Felis catus PFKP, ATP-dependent 6-phosphofructokinase

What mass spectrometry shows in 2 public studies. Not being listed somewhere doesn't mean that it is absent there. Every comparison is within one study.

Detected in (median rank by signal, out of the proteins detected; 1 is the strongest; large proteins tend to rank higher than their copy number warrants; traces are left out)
brain — #280 of 1300 (1 study)
renal medulla — #750 of 2400 (1 study)
renal cortex — #1500 of 2600 (1 study)